**Os01g0290000, Aspartic proteinase, Oryza sativa**

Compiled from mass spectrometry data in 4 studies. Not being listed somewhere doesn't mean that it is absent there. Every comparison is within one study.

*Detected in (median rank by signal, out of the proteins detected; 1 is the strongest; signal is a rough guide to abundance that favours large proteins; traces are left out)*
seedling  #1000 of 4200 (1 study)
leaf  #1900 of 7700 (2 studies)
shoot  #2200 of 4300 (1 study)
shoot (Oryza sativa with Rhizoctonia solani)  #2400 of 4300 (1 study)
seed  #3700 of 6000 (1 study)

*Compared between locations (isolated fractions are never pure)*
seed vs leaf [Oryza sativa]: 2.9x lower (n=3)